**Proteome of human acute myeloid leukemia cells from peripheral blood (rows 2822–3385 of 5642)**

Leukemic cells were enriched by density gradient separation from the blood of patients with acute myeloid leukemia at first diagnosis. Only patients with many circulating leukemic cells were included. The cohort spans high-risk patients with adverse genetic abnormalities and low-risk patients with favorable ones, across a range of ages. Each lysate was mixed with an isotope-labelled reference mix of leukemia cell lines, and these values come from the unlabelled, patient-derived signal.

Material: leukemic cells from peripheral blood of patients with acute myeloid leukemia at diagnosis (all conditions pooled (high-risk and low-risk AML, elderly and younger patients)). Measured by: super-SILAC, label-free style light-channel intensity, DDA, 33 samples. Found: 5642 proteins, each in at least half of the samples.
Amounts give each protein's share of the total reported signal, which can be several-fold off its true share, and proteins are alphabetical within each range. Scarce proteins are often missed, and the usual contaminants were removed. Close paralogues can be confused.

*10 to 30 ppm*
gene_name,protein_name
AASDHPPT,L-aminoadipate-semialdehyde dehydrogenase-phosphopantetheinyl transferase
AATF,Protein AATF
ABCD1,ATP-binding cassette sub-family D member 1
ABCF3,ATP-binding cassette sub-family F member 3
ABHD11,sn-1-specific diacylglycerol lipase ABHD11
ABR,Active breakpoint cluster region-related protein
ABRAXAS2,BRISC complex subunit Abraxas 2
ACACA,Acetyl-CoA carboxylase 1
ACOT8,Acyl-coenzyme A thioesterase 8
AGL,Glycogen debranching enzyme
AGPAT3,1-acyl-sn-glycerol-3-phosphate acyltransferase gamma
AKAP13,A-kinase anchor protein 13
AKAP8,A-kinase anchor protein 8
AKAP9,A-kinase anchor protein 9
ALG8,"Dolichyl pyrophosphate Glc1Man9GlcNAc2 alpha-1,3-glucosyltransferase"
ALOX5AP,Arachidonate 5-lipoxygenase-activating protein
ANKHD1,Ankyrin repeat and KH domain-containing protein 1
ANKRD13A,Ankyrin repeat domain-containing protein 13A
AP1G2,AP-1 complex subunit gamma-like 2
AP3S1,AP-3 complex subunit sigma-1
APBA1,Amyloid-beta A4 precursor protein-binding family A member 1
APIP,Methylthioribulose-1-phosphate dehydratase
APOM,Apolipoprotein M
ARFIP1,Arfaptin-1
ARHGEF18,Rho guanine nucleotide exchange factor 18
ARHGEF7,Rho guanine nucleotide exchange factor 7
ARID2,AT-rich interactive domain-containing protein 2
ARIH1,E3 ubiquitin-protein ligase ARIH1
ARL2,ADP-ribosylation factor-like protein 2
ARL3,ADP-ribosylation factor-like protein 3
ARMC8,Armadillo repeat-containing protein 8
ARMT1,Damage-control phosphatase ARMT1
ASAP1,"Arf-GAP with SH3 domain, ANK repeat and PH domain-containing protein 1"
ASMTL,Probable bifunctional dTTP/UTP pyrophosphatase/methyltransferase protein
ASS1,Argininosuccinate synthase
ATAD1,Outer mitochondrial transmembrane helix translocase
ATAD2,ATPase family AAA domain-containing protein 2
ATOX1,Copper transport protein ATOX1
ATP6AP2,Renin receptor
ATRIP,ATR-interacting protein
AUP1,Lipid droplet-regulating VLDL assembly factor AUP1
B3GAT3,Galactosylgalactosylxylosylprotein 3-beta-glucuronosyltransferase 3
BCAT1,"Branched-chain-amino-acid aminotransferase, cytosolic"
BCKDK,Branched-chain alpha-ketoacid dehydrogenase kinase
BCS1L,Mitochondrial chaperone BCS1
BIRC6,Dual E2 ubiquitin-conjugating enzyme/E3 ubiquitin-protein ligase BIRC6
BOD1L1,Biorientation of chromosomes in cell division protein 1-like 1
BPTF,Nucleosome-remodeling factor subunit BPTF
BRAT1,Integrator complex assembly factor BRAT1
C3,Complement C3
C9orf78,Splicing factor C9orf78
CAMK2D,Calcium/calmodulin-dependent protein kinase type II subunit delta
CARD6,Caspase recruitment domain-containing protein 6
CCDC6,Coiled-coil domain-containing protein 6
CCDC86,Coiled-coil domain-containing protein 86
CD2BP2,CD2 antigen cytoplasmic tail-binding protein 2
CD37,Leukocyte antigen CD37
CD55,Complement decay-accelerating factor
CD81,CD81 antigen
CD82,CD82 antigen
CD84,SLAM family member 5
CDA,Cytidine deaminase
CDIPT,CDP-diacylglycerol--inositol 3-phosphatidyltransferase
CDK2,Cyclin-dependent kinase 2
CDK5,Cyclin-dependent kinase 5
CDK7,Cyclin-dependent kinase 7
CDK9,Cyclin-dependent kinase 9
CDS2,Phosphatidate cytidylyltransferase 2
CEACAM8,Cell adhesion molecule CEACAM8
CELF1,CUGBP Elav-like family member 1
CENPC,Centromere protein C
CERS6,Ceramide synthase 6
CETN2,Centrin-2
CFAP20,Cilia- and flagella-associated protein 20
CHI3L1,Chitinase-3-like protein 1
CHLSN,Protein cholesin
CHMP1B,Charged multivesicular body protein 1b
CHMP6,Charged multivesicular body protein 6
CLCN7,H(+)/Cl(-) exchange transporter 7
CLEC11A,C-type lectin domain family 11 member A
CLPTM1,Putative lipid scramblase CLPTM1
CLPTM1L,Lipid scramblase CLPTM1L
CMC1,COX assembly mitochondrial protein homolog
CMSS1,Protein CMSS1
CNOT11,CCR4-NOT transcription complex subunit 11
CNOT3,CCR4-NOT transcription complex subunit 3
CNOT7,CCR4-NOT transcription complex subunit 7
COA3,"Cytochrome c oxidase assembly factor 3 homolog, mitochondrial"
COA7,Cytochrome c oxidase assembly factor 7
COL1A2,Collagen alpha-2(I) chain
COMMD10,COMM domain-containing protein 10
COMMD2,COMM domain-containing protein 2
COMMD4,COMM domain-containing protein 4
COMMD5,COMM domain-containing protein 5
CRAT,Carnitine O-acetyltransferase
CRYBG1,Beta/gamma crystallin domain-containing protein 1
CSNK1A1,Casein kinase I isoform alpha
CST7,Cystatin-F
CTDP1,RNA polymerase II subunit A C-terminal domain phosphatase
CTDSPL2,CTD small phosphatase-like protein 2
CUX1,Homeobox protein cut-like 1
CWC22,Pre-mRNA-splicing factor CWC22 homolog
CWC27,Spliceosome-associated protein CWC27 homolog
CYBA,Cytochrome b-245 light chain
CYP20A1,Cytochrome P450 20A1
CYP51A1,Lanosterol 14-alpha demethylase
DBN1,Drebrin
DCAF13,DDB1- and CUL4-associated factor 13
DCTN4,Dynactin subunit 4
DCUN1D1,DCN1-like protein 1
DDI2,Protein DDI1 homolog 2
DDX52,Probable ATP-dependent RNA helicase DDX52
DDX56,Probable ATP-dependent RNA helicase DDX56
DENND10,DENN domain-containing protein 10
DENND3,DENN domain-containing protein 3
DGUOK,"Deoxyguanosine kinase, mitochondrial"
DHCR7,7-dehydrocholesterol reductase
DHRS7B,Dehydrogenase/reductase SDR family member 7B
DHTKD1,2-oxoadipate dehydrogenase complex component E1
DHX34,Probable ATP-dependent RNA helicase DHX34
DHX37,Probable ATP-dependent RNA helicase DHX37
DMAP1,DNA methyltransferase 1-associated protein 1
DNAJC17,DnaJ homolog subfamily C member 17
DNAJC19,Mitochondrial import inner membrane translocase subunit TIM14
DNAJC2,DnaJ homolog subfamily C member 2
DPM3,Dolichol-phosphate mannosyltransferase subunit 3
DSP,Desmoplakin
DTX3L,E3 ubiquitin-protein ligase DTX3L
DUS3L,tRNA-dihydrouridine(47) synthase [NAD(P)(+)]-like
DYNLT1,Dynein light chain Tctex-type 1
EED,Polycomb protein EED
EFL1,Elongation factor-like GTPase 1
EHMT2,Histone-lysine N-methyltransferase EHMT2
EIF1B,Eukaryotic translation initiation factor 1b
EIF2B2,Translation initiation factor eIF2B subunit beta
EIPR1,EARP and GARP complex-interacting protein 1
ELP1,Elongator complex protein 1
ELP2,Elongator complex protein 2
ELP3,Elongator complex protein 3
EMC3,ER membrane protein complex subunit 3
EML3,Echinoderm microtubule-associated protein-like 3
ENSA,Alpha-endosulfine
ENY2,Transcription and mRNA export factor ENY2
EP400,E1A-binding protein p400
EPB41L2,Band 4.1-like protein 2
EPDR1,Mammalian ependymin-related protein 1
ERCC2,General transcription and DNA repair factor IIH helicase subunit XPD
ERCC3,General transcription and DNA repair factor IIH helicase/translocase subunit XPB
ERG,Transcriptional regulator ERG
ERGIC2,Endoplasmic reticulum-Golgi intermediate compartment protein 2
ERGIC3,Endoplasmic reticulum-Golgi intermediate compartment protein 3
ERLEC1,Endoplasmic reticulum lectin 1
EVI2B,Protein EVI2B
EVI5,Ecotropic viral integration site 5 protein homolog
EXOC3,Exocyst complex component 3
EXOC5,Exocyst complex component 5
EXOC7,Exocyst complex component 7
EXOSC1,Exosome complex component CSL4
EXOSC4,Exosome complex component RRP41
FAF1,FAS-associated factor 1
FAHD2A,"Oxaloacetate tautomerase FAHD2A, mitochondrial"
FAM50A,Protein FAM50A
FAM91A1,Protein FAM91A1
FBXO7,F-box only protein 7
FCGRT,IgG receptor FcRn large subunit p51
FHOD1,FH1/FH2 domain-containing protein 1
FTO,Alpha-ketoglutarate-dependent dioxygenase FTO
FXN,"Frataxin, mitochondrial"
FXR2,RNA-binding protein FXR2
GABARAP/GABARAPL1,Gamma-aminobutyric acid receptor-associated protein
GALNS,N-acetylgalactosamine-6-sulfatase
GCLM,Glutamate--cysteine ligase regulatory subunit
GEMIN4,Gem-associated protein 4
GHDC,GH3 domain-containing protein
GID8,Glucose-induced degradation protein 8 homolog
GIGYF2,GRB10-interacting GYF protein 2
GLUL,Glutamine synthetase
GMPPA,Mannose-1-phosphate guanylyltransferase regulatory subunit alpha
GNG2,Guanine nucleotide-binding protein G(I)/G(S)/G(O) subunit gamma-2
GOLGA3,Golgin subfamily A member 3
GOLGA5,Golgin subfamily A member 5
GPAA1,GPI-anchor transamidase component GPAA1
GPD1L,Glycerol-3-phosphate dehydrogenase 1-like protein
GSK3A,Glycogen synthase kinase-3 alpha
GSTM3,Glutathione S-transferase Mu 3
GTF3C2,General transcription factor 3C polypeptide 2
GTF3C3,General transcription factor 3C polypeptide 3
GTF3C5,General transcription factor 3C polypeptide 5
HABP2,Factor VII-activating protease
HARS2,"Histidine--tRNA ligase, mitochondrial"
HBS1L,HBS1-like protein
HCCS,Holocytochrome c-type synthase
HDAC3,Histone deacetylase 3
HDDC2,5'-deoxynucleotidase HDDC2
HEATR5B,HEAT repeat-containing protein 5B
HEMGN,Hemogen
HGH1,Protein HGH1 homolog
HIF1AN,Hypoxia-inducible factor 1-alpha inhibitor
HINT3,Adenosine 5'-monophosphoramidase HINT3
HMG20A,High mobility group protein 20A
HMGCS1,"Hydroxymethylglutaryl-CoA synthase, cytoplasmic"
HMGN1,Non-histone chromosomal protein HMG-14
HPX,Hemopexin
HS1BP3,HCLS1-binding protein 3
HSD17B8,(3R)-3-hydroxyacyl-CoA dehydrogenase
HSP90AA4P,Putative heat shock protein HSP 90-alpha A4
HSPA14,Heat shock 70 kDa protein 14
HSPBP1,Hsp70-binding protein 1
HTT,Huntingtin
IBA57,"Iron-sulfur cluster assembly factor IBA57, mitochondrial"
IFT25,Intraflagellar transport protein 25 homolog
IGBP1,Immunoglobulin-binding protein 1
IGFBP2,Insulin-like growth factor-binding protein 2
IGHG2,Immunoglobulin heavy constant gamma 2
IGHG3,Immunoglobulin heavy constant gamma 3
IKBKG,NF-kappa-B essential modulator
IL1RAP,Interleukin-1 receptor accessory protein
IMP3,U3 small nucleolar ribonucleoprotein protein IMP3
INF2,Inverted formin-2
INTS10,Integrator complex subunit 10
INTS4,Integrator complex subunit 4
INTS5,Integrator complex subunit 5
INTS9,Integrator complex subunit 9
IPO11,Importin-11
IRAG2,"Inositol 1,4,5-triphosphate receptor associated 2"
IRAK3,Interleukin-1 receptor-associated kinase 3
IRF3,Interferon regulatory factor 3
ISG15,Ubiquitin-like protein ISG15
ISY1,Pre-mRNA-splicing factor ISY1 homolog
ISYNA1,Inositol-3-phosphate synthase 1
ITPRIP,"Inositol 1,4,5-trisphosphate receptor-interacting protein"
JPT1,Jupiter microtubule associated homolog 1
KBTBD11,Kelch repeat and BTB domain-containing protein 11
KDELR1,ER lumen protein-retaining receptor 1
KDM2A,Lysine-specific demethylase 2A
KGD4,Alpha-ketoglutarate dehydrogenase component 4
KIAA2013,Uncharacterized protein KIAA2013
KMT2A,Histone-lysine N-methyltransferase 2A
KYAT3,Kynurenine--oxoglutarate transaminase 3
LACTB2,Endoribonuclease LACTB2
LANCL2,LanC-like protein 2
LARP4B,La-related protein 4B
LCLAT1,Lysocardiolipin acyltransferase 1
LCN2,Neutrophil gelatinase-associated lipocalin
LDB1,LIM domain-binding protein 1
LEMD2,LEM domain-containing protein 2
LIMD2,LIM domain-containing protein 2
LLPH,Protein LLP homolog
LNPK,Endoplasmic reticulum junction formation protein lunapark
LPGAT1,Acyl-CoA:lysophosphatidylglycerol acyltransferase 1
LRBA,Lipopolysaccharide-responsive and beige-like anchor protein
LRCH3,DISP complex protein LRCH3
LRP1,Prolow-density lipoprotein receptor-related protein 1
LRRC25,Leucine-rich repeat-containing protein 25
LRRC8D,Volume-regulated anion channel subunit LRRC8D
LRWD1,Leucine-rich repeat and WD repeat-containing protein 1
LSM14A,Protein LSM14 homolog A
LSM7,U6 snRNA-associated Sm-like protein LSm7
LUC7L,Putative RNA-binding protein Luc7-like 1
LXN,Latexin
LYST,Lysosomal-trafficking regulator
LZIC,Protein LZIC
MAIP1,"m-AAA protease-interacting protein 1, mitochondrial"
MAN2B2,Epididymis-specific alpha-mannosidase
MAP1A,Microtubule-associated protein 1A
MAP1B,Microtubule-associated protein 1B
MAPK3,Mitogen-activated protein kinase 3
MAPKAPK3,MAP kinase-activated protein kinase 3
MBD1,Methyl-CpG-binding domain protein 1
MBD2,Methyl-CpG-binding domain protein 2
MBLAC2,Acyl-coenzyme A thioesterase MBLAC2
MECR,"Enoyl-[acyl-carrier-protein] reductase, mitochondrial"
MED1,Mediator of RNA polymerase II transcription subunit 1
MED24,Mediator of RNA polymerase II transcription subunit 24
MED4,Mediator of RNA polymerase II transcription subunit 4
MEPCE,7SK snRNA methylphosphate capping enzyme
MFN2,Mitofusin-2
MGAT1,"Alpha-1,3-mannosyl-glycoprotein 2-beta-N-acetylglucosaminyltransferase"
MGAT2,"Alpha-1,6-mannosyl-glycoprotein 2-beta-N-acetylglucosaminyltransferase"
MMP8,Neutrophil collagenase
MMRN1,Multimerin-1
MOB2,MOB kinase activator 2
MOV10,Helicase MOV-10
MPC2,Mitochondrial pyruvate carrier 2
MPHOSPH8,M-phase phosphoprotein 8
MROH1,Maestro heat-like repeat-containing protein family member 1
MRPL14,Large ribosomal subunit protein uL14m
MRPL16,Large ribosomal subunit protein uL16m
MRPL19,Large ribosomal subunit protein bL19m
MRPL2,Large ribosomal subunit protein uL2m
MRPL21,Large ribosomal subunit protein bL21m
MRPL24,Large ribosomal subunit protein uL24m
MRPL28,Large ribosomal subunit protein bL28m
MRPL30,Large ribosomal subunit protein uL30m
MRPL40,Large ribosomal subunit protein mL40
MRPL41,Large ribosomal subunit protein mL41
MRPL50,Large ribosomal subunit protein mL50
MRPL53,Large ribosomal subunit protein mL53
MRPL54,Large ribosomal subunit protein mL54
MRPL58,Large ribosomal subunit protein mL62
MRPL9,Large ribosomal subunit protein bL9m
MRPS10,Small ribosomal subunit protein uS10m
MRPS18B,Small ribosomal subunit protein mS40
MRPS2,Small ribosomal subunit protein uS2m
MRPS28,Small ribosomal subunit protein bS1m
MRPS5,Small ribosomal subunit protein uS5m
MRRF,"Ribosome-recycling factor, mitochondrial"
MS4A3,Membrane-spanning 4-domains subfamily A member 3
MT-ND4,NADH-ubiquinone oxidoreductase chain 4
MTCH1,Mitochondrial carrier homolog 1
MVD,Diphosphomevalonate decarboxylase
MX2,Interferon-induced GTP-binding protein Mx2
MYO9B,Unconventional myosin-IXb
NAA50,N-alpha-acetyltransferase 50
NADSYN1,Glutamine-dependent NAD(+) synthetase
NCAPH,Condensin complex subunit 2
NCBP2,Nuclear cap-binding protein subunit 2
NDUFAF2,NADH dehydrogenase [ubiquinone] 1 alpha subcomplex assembly factor 2
NDUFB3,NADH dehydrogenase [ubiquinone] 1 beta subcomplex subunit 3
NDUFB6,NADH dehydrogenase [ubiquinone] 1 beta subcomplex subunit 6
NDUFS6,"NADH dehydrogenase [ubiquinone] iron-sulfur protein 6, mitochondrial"
NEDD4,E3 ubiquitin-protein ligase NEDD4
NEK7,Serine/threonine-protein kinase Nek7
NELFA,Negative elongation factor A
NENF,Neudesin
NFU1,"NFU1 iron-sulfur cluster scaffold homolog, mitochondrial"
NGDN,Neuroguidin
NGLY1,Peptide-N(4)-(N-acetyl-beta-glucosaminyl)asparagine amidase
NKRF,NF-kappa-B-repressing factor
NMD3,60S ribosomal export protein NMD3
NMNAT1,Nicotinamide/nicotinic acid mononucleotide adenylyltransferase 1
NOL7,U3 small nucleolar RNA-associated protein NOL7
NOL8,Nucleolar protein 8
NPEPL1,Probable aminopeptidase NPEPL1
NRM,Nurim
NRP1,Neuropilin-1
NT5C,"5'(3')-deoxyribonucleotidase, cytosolic type"
NT5C3A,Cytosolic 5'-nucleotidase 3A
NUBP1,Cytosolic Fe-S cluster assembly factor NUBP1
NUDCD2,NudC domain-containing protein 2
NUDT1,Oxidized purine nucleoside triphosphate hydrolase
NUDT2,Bis(5'-nucleosyl)-tetraphosphatase [asymmetrical]
NUDT3,Diphosphoinositol polyphosphate phosphohydrolase 1
NUFIP2,FMR1-interacting protein NUFIP2
NUP35,Nucleoporin NUP35
OCIAD2,OCIA domain-containing protein 2
ORC3,Origin recognition complex subunit 3
ORM1,Alpha-1-acid glycoprotein 1
OS9,Protein OS-9
OXA1L,Mitochondrial inner membrane protein OXA1L
P2RX4,P2X purinoceptor 4
PACS1,Phosphofurin acidic cluster sorting protein 1
PADI2,Protein-arginine deiminase type-2
PAIP1,Polyadenylate-binding protein-interacting protein 1
PARVB,Beta-parvin
PCF11,Pre-mRNA cleavage complex 2 protein Pcf11
PCIF1,mRNA (2'-O-methyladenosine-N(6)-)-methyltransferase
PDK1,"[Pyruvate dehydrogenase (acetyl-transferring)] kinase isozyme 1, mitochondrial"
PDK3,"[Pyruvate dehydrogenase (acetyl-transferring)] kinase isozyme 3, mitochondrial"
PDLIM5,PDZ and LIM domain protein 5
PDXDC1,Pyridoxal-dependent decarboxylase domain-containing protein 1
PEA15,Astrocytic phosphoprotein PEA-15
PEX14,Peroxisomal membrane protein PEX14
PFDN4,Prefoldin subunit 4
PGM3,Phosphoacetylglucosamine mutase
PHC2,Polyhomeotic-like protein 2
PIGU,GPI-anchor transamidase component PIGU
PIH1D1,PIH1 domain-containing protein 1
PILRA,Paired immunoglobulin-like type 2 receptor alpha
PLA2G4A,Cytosolic phospholipase A2
PLAUR,Urokinase plasminogen activator surface receptor
PLD1,Phospholipase D1
PLGRKT,Plasminogen receptor (KT)
PNO1,RNA-binding protein PNO1
PNPLA6,Patatin-like phospholipase domain-containing protein 6
POLD2,DNA polymerase delta subunit 2
POLR2D,DNA-directed RNA polymerase II subunit RPB4
POLR2L,"DNA-directed RNA polymerases I, II, and III subunit RPABC5"
POU2F1/POU2F3,"POU domain, class 2, transcription factor 1"
PPHLN1,Periphilin-1
PPIL2,RING-type E3 ubiquitin-protein ligase PPIL2
PPIL3,Peptidyl-prolyl cis-trans isomerase-like 3
PPM1B,Protein phosphatase 1B
PPOX,Protoporphyrinogen oxidase
PPP1R18,Phostensin
PPP1R9B,Neurabin-2
PPP2R5E,Serine/threonine-protein phosphatase 2A 56 kDa regulatory subunit epsilon isoform
PPP3R1,Calcineurin subunit B type 1
PPP4R2,Serine/threonine-protein phosphatase 4 regulatory subunit 2
PRIM2,DNA primase large subunit
PRKACA,cAMP-dependent protein kinase catalytic subunit alpha
PRKCE,Protein kinase C epsilon type
PRPSAP1,Phosphoribosyl pyrophosphate synthase-associated protein 1
PSTPIP2,Proline-serine-threonine phosphatase-interacting protein 2
PTPN12,Tyrosine-protein phosphatase non-receptor type 12
PTPN23,Tyrosine-protein phosphatase non-receptor type 23
PTPRE,Receptor-type tyrosine-protein phosphatase epsilon
PTTG1IP,Pituitary tumor-transforming gene 1 protein-interacting protein
PUM1,Pumilio homolog 1
PURB,Transcriptional regulator protein Pur-beta
PUS7,Pseudouridylate synthase 7 homolog
PWP1,Periodic tryptophan protein 1 homolog
RAB34,Ras-related protein Rab-34
RABGGTA,Geranylgeranyl transferase type-2 subunit alpha
RABL6,Rab-like protein 6
RARRES2,Retinoic acid receptor responder protein 2
RBM33,RNA-binding protein 33
RBM5,RNA-binding protein 5
RBM6,RNA-binding protein 6
RBM7,RNA-binding protein 7
RBX1,E3 ubiquitin-protein ligase RBX1
RDX,Radixin
REPS1,RalBP1-associated Eps domain-containing protein 1
REXO2,"Oligoribonuclease, mitochondrial"
RFLNB,Refilin-B
RFT1,Man(5)GlcNAc(2)-PP-dolichol translocation protein RFT1
RHBDF2,Inactive rhomboid protein 2
RHEB,GTP-binding protein Rheb
RIDA,2-iminobutanoate/2-iminopropanoate deaminase
RIMOC1,RAB7A-interacting MON1-CCZ1 complex subunit 1
RIN3,Ras and Rab interactor 3
RING1,E3 ubiquitin-protein ligase RING1
RIOX1,Ribosomal oxygenase 1
RMDN3,Regulator of microtubule dynamics protein 3
RNF126,E3 ubiquitin-protein ligase RNF126
ROCK2,Rho-associated protein kinase 2
RPL37,Large ribosomal subunit protein eL37
RPS27L,Ribosomal protein eS27-like
RPS4Y1,"Small ribosomal subunit protein eS4, Y isoform 1"
RPS6KA4,Ribosomal protein S6 kinase alpha-4
RPS6KA5,Ribosomal protein S6 kinase alpha-5
RPTOR,Regulatory-associated protein of mTOR
RRP7A,Ribosomal RNA-processing protein 7 homolog A
RTF2,Replication termination factor 2
RTN1,Reticulon-1
RXRA/RXRG,Retinoic acid receptor RXR-alpha
SAP30,Histone deacetylase complex subunit SAP30
SAP30BP,SAP30-binding protein
SCFD2,Sec1 family domain-containing protein 2
SCLY,Selenocysteine lyase
SCYL1,N-terminal kinase-like protein
SCYL2,SCY1-like protein 2
SDAD1,Protein SDA1 homolog
SEC24B,Protein transport protein Sec24B
SEC24D,Protein transport protein Sec24D
SEC61G,Protein transport protein Sec61 subunit gamma
SERPINB2,Plasminogen activator inhibitor 2
SETD1A,Histone-lysine N-methyltransferase SETD1A
SFXN4,Sideroflexin-4
SGPL1,Sphingosine-1-phosphate lyase 1
SH3GL1,Endophilin-A2
SH3GLB2,Endophilin-B2
SLC25A19,Mitochondrial thiamine pyrophosphate carrier
SLC30A7,Zinc transporter 7
SLC35B2,Adenosine 3'-phospho 5'-phosphosulfate transporter 1
SLC7A6OS,Probable RNA polymerase II nuclear localization protein SLC7A6OS
SLFN5,Schlafen family member 5
SLK,STE20-like serine/threonine-protein kinase
SMAD2,Mothers against decapentaplegic homolog 2
SNX12,Sorting nexin-12
SPAG9,C-Jun-amino-terminal kinase-interacting protein 4
SPARC,SPARC
SPECC1,Cytospin-B
SPI1,Transcription factor PU.1
SPIN1,Spindlin-1
SPNS1,Protein spinster homolog 1
SPPL2A,Signal peptide peptidase-like 2A
SRC,Proto-oncogene tyrosine-protein kinase Src
SRP19,Signal recognition particle 19 kDa protein
SS18,Protein SSXT
SSU72,RNA polymerase II subunit A C-terminal domain phosphatase SSU72
STAG1,Cohesin subunit SA-1
STAMBP,STAM-binding protein
STAU1,Double-stranded RNA-binding protein Staufen homolog 1
STK24,Serine/threonine-protein kinase 24
STX12,Syntaxin-12
STX4,Syntaxin-4
SYF2,Pre-mRNA-splicing factor SYF2
TACC3,Transforming acidic coiled-coil-containing protein 3
TAF6,Transcription initiation factor TFIID subunit 6
TASOR,Protein TASOR
TBC1D13,TBC1 domain family member 13
TBCD,Tubulin-specific chaperone D
TBK1,Serine/threonine-protein kinase TBK1
TESC,Calcineurin B homologous protein 3
TET2,Methylcytosine dioxygenase TET2
TF,Serotransferrin
TFB2M,"Dimethyladenosine transferase 2, mitochondrial"
TFIP11,Tuftelin-interacting protein 11
TGOLN2,Trans-Golgi network integral membrane protein 2
THOC7,THO complex subunit 7
TIMM8A,Mitochondrial import inner membrane translocase subunit Tim8 A
TMBIM6,Bax inhibitor 1
TMCO1,Calcium load-activated calcium channel
TMED1,Transmembrane emp24 domain-containing protein 1
TMED3,Transmembrane emp24 domain-containing protein 3
TMEM165,Putative divalent cation/proton antiporter TMEM165
TMEM30A,Cell cycle control protein 50A
TMLHE,"Trimethyllysine dioxygenase, mitochondrial"
TMX2,Thioredoxin-related transmembrane protein 2
TNFAIP2,Tumor necrosis factor alpha-induced protein 2
TNFAIP8,Tumor necrosis factor alpha-induced protein 8
TOE1,Target of EGR1 protein 1
TOMM20,Mitochondrial import receptor subunit TOM20 homolog
TOMM5,Mitochondrial import receptor subunit TOM5 homolog
TOMM6,Mitochondrial import receptor subunit TOM6 homolog
TOR1B,Torsin-1B
TOX4,TOX high mobility group box family member 4
TPD52,Tumor protein D52
TPM1,Tropomyosin alpha-1 chain
TRAF2,TNF receptor-associated factor 2
TRAM1,Translocating chain-associated membrane protein 1
TRAPPC8,Trafficking protein particle complex subunit 8
TRIM23,E3 ubiquitin-protein ligase TRIM23
TRIM33,E3 ubiquitin-protein ligase TRIM33
TRMT1,tRNA (guanine(26)-N(2))-dimethyltransferase
TRMT2A,tRNA (uracil-5-)-methyltransferase homolog A
TSTD1,Thiosulfate:glutathione sulfurtransferase
TTC17,Tetratricopeptide repeat protein 17
TTR,Transthyretin
TYROBP,TYRO protein tyrosine kinase-binding protein
UBE2G2,Ubiquitin-conjugating enzyme E2 G2
UBP1,Upstream-binding protein 1
UBQLN2,Ubiquilin-2
UFD1,Ubiquitin recognition factor in ER-associated degradation protein 1
UQCC1,Ubiquinol-cytochrome c reductase complex assembly factor 1
UQCC2,Ubiquinol-cytochrome c reductase complex assembly factor 2
URB1,Nucleolar pre-ribosomal-associated protein 1
URB2,Unhealthy ribosome biogenesis protein 2 homolog
USP3,Ubiquitin carboxyl-terminal hydrolase 3
USP47,Ubiquitin carboxyl-terminal hydrolase 47
UTP3,Something about silencing protein 10
UTP6,U3 small nucleolar RNA-associated protein 6 homolog
VAPB,Vesicle-associated membrane protein-associated protein B/C
VCAN,Versican core protein
VMP1,Vacuole membrane protein 1
VNN2,Pantetheine hydrolase VNN2
VPS25,Vacuolar protein-sorting-associated protein 25
VPS36,Vacuolar protein-sorting-associated protein 36
VPS39,Vam6/Vps39-like protein
VPS45,Vacuolar protein sorting-associated protein 45
VPS50,Syndetin
VTI1B,Vesicle transport through interaction with t-SNAREs homolog 1B
VWF,von Willebrand factor
WASH3P/WASH2P/WASHC1,Putative WAS protein family homolog 3
WDFY4,WD repeat- and FYVE domain-containing protein 4
WDHD1,WD repeat and HMG-box DNA-binding protein 1
WDR37,WD repeat-containing protein 37
WDR46,WD repeat-containing protein 46
WDR70,WD repeat-containing protein 70
XRCC4,DNA repair protein XRCC4
XRN1,5'-3' exoribonuclease 1
YME1L1,ATP-dependent zinc metalloprotease YME1L1
YTHDC1,YTH domain-containing protein 1
ZBTB7A,Zinc finger and BTB domain-containing protein 7A
ZC3H14,Zinc finger CCCH domain-containing protein 14
ZEB2,Zinc finger E-box-binding homeobox 2
ZFP91,E3 ubiquitin-protein ligase ZFP91
ZNF22,Zinc finger protein 22
ZNF384,Zinc finger protein 384
ZNF622,Cytoplasmic 60S subunit biogenesis factor ZNF622
ZNF787,Zinc finger protein 787
ZNF830,Zinc finger protein 830
ZPR1,Zinc finger protein ZPR1